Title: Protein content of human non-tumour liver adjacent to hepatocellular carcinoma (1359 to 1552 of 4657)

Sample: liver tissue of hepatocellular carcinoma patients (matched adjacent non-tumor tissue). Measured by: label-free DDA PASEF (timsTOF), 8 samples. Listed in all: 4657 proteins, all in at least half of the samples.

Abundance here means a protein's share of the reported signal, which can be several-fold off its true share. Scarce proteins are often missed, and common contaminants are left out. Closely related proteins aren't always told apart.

* TMEM109	74 ppm
* CTSG	74 ppm
* LANCL1	73 ppm
* CLINT1	73 ppm
* EGFR	73 ppm
* TSN	73 ppm
* HMOX1	73 ppm
* RPS17	73 ppm
* L2HGDH	73 ppm
* OCIAD1	73 ppm
* ABCC6	73 ppm
* LRPAP1	73 ppm
* NT5C	73 ppm
* LYPLAL1	73 ppm
* BCL2L13	73 ppm
* PICALM	73 ppm
* ALDH16A1	73 ppm
* G3BP1	73 ppm
* AFDN	72 ppm
* SNRPD2	72 ppm
* SCARB1	72 ppm
* SNX5	72 ppm
* POLN	71 ppm, found in 4 of 8
* SRP9	71 ppm
* APOC2	71 ppm
* NLN	71 ppm
* DBT	71 ppm
* ATOX1	71 ppm
* SIRT5	71 ppm
* FARP1	71 ppm
* ZC3HAV1	71 ppm
* IDI1	71 ppm
* MAP4	70 ppm
* ACSL3	70 ppm
* CYP51A1	70 ppm
* GGCT	70 ppm
* ACTR1A	70 ppm
* ORMDL3	70 ppm
* IGA2	70 ppm
* SKP1	70 ppm
* RPL36	70 ppm
* EIF6	70 ppm
* PMPCB	70 ppm
* FARSB	70 ppm
* RPL13	70 ppm
* PSMB5	70 ppm
* NDUFA13	70 ppm
* HCLS1	69 ppm
* AGT	69 ppm
* RPS26	69 ppm
* TJP1	69 ppm
* RAB21	69 ppm
* CORO7	69 ppm
* PSMB6	69 ppm
* ELOB	69 ppm
* PALM3	69 ppm
* CDH1	69 ppm
* SCAMP1	69 ppm, found in 7 of 8
* ATP5MK	69 ppm, found in 7 of 8
* CRIP2	68 ppm
* CYRIB	68 ppm
* P4HA1	68 ppm
* UBE2K	68 ppm
* SORBS1	67 ppm
* RPS19	67 ppm
* RSU1	67 ppm
* LGALS3	67 ppm
* C9	67 ppm
* LGMN	67 ppm
* CYP20A1	67 ppm
* ACOT9	67 ppm
* EPS8L2	67 ppm
* SEC61G	67 ppm, found in 4 of 8
* ALG5	67 ppm
* MPI	67 ppm
* ST6GAL1	67 ppm
* EPB41	67 ppm
* DYSF	67 ppm
* CNBP	67 ppm
* SDSL	66 ppm
* TXNRD1	66 ppm
* MAN2A1	66 ppm
* SKIC3	66 ppm
* FABP5	66 ppm
* SEPHS2	66 ppm
* RBP5	66 ppm
* ASCC3	66 ppm
* SNX6	66 ppm
* CLMN	66 ppm
* ITGA5	66 ppm
* CYP2B6	66 ppm
* ARL8A	66 ppm
* OSBPL8	66 ppm
* SERBP1	66 ppm
* PRPF19	66 ppm
* UMPS	66 ppm
* ASMTL	66 ppm
* TAF15	66 ppm
* CORO1C	66 ppm
* XRN2	66 ppm
* RBBP4	65 ppm
* NUCB2	65 ppm
* SF3B2	65 ppm
* GLG1	65 ppm
* FKBP5	65 ppm
* RBKS	65 ppm
* EIF3H	64 ppm
* SEL1L	64 ppm
* NOP56	64 ppm
* IDE	64 ppm
* DPP7	64 ppm
* LHPP	64 ppm
* ERG28	64 ppm
* RPS27	64 ppm
* ATAD3A	64 ppm
* TWF1	64 ppm
* PHKB	63 ppm
* AMPD2	63 ppm
* ADAR	63 ppm
* TBL2	63 ppm
* RPS21	63 ppm
* CNP	63 ppm
* PSMB7	63 ppm
* TACO1	63 ppm
* NUP93	63 ppm
* GLYATL1	62 ppm
* CFI	62 ppm
* TPD52L2	62 ppm
* FN3K	62 ppm
* NUP205	62 ppm
* SRP68	62 ppm
* CARM1	62 ppm
* DNM1L	62 ppm
* RPL27A	62 ppm
* FMO4	62 ppm
* UBA7	62 ppm
* PACSIN3	62 ppm
* DDX19B	61 ppm
* MACROD1	61 ppm
* HTRA2	61 ppm
* TFR2	61 ppm
* EFTUD2	61 ppm
* FUCA1	61 ppm
* EIF4A3	61 ppm
* SNU13	61 ppm
* IDH3B	60 ppm
* OAT	60 ppm
* PLPBP	60 ppm
* NAXD	60 ppm
* GMPPB	60 ppm
* DEFA3	60 ppm
* MT-ND5	60 ppm
* IDH3A	60 ppm
* DNPH1	60 ppm
* EML2	60 ppm
* COX7C	60 ppm, found in 6 of 8
* OBSCN	60 ppm
* RPL13A	60 ppm
* ENPP1	60 ppm
* RANBP1	59 ppm
* ETF1	59 ppm
* CRYM	59 ppm
* RO60	59 ppm
* PALLD	59 ppm
* SULT1A2	59 ppm, found in 7 of 8
* IPO7	59 ppm
* HIGD1A	59 ppm
* GLYCTK	59 ppm
* VPS13C	59 ppm
* LUC7L2	59 ppm
* C1S	59 ppm
* COPS4	59 ppm
* STAU1	59 ppm
* RTN3	59 ppm
* COL1A2	58 ppm
* EIF3G	58 ppm
* HM13	58 ppm
* UGT2A3	58 ppm
* CUTA	58 ppm
* HLA-B	58 ppm
* SLC25A18	58 ppm
* DNAJC13	58 ppm
* SIAE	58 ppm
* GSPT1	58 ppm
* NDUFS8	58 ppm
* RPS28	58 ppm
* ALYREF	58 ppm
* VPS25	58 ppm
* CDK5RAP3	58 ppm
* SEC24A	58 ppm
* ALG2	58 ppm
* RAC2	58 ppm
* TTPA	58 ppm
* EFHD2	58 ppm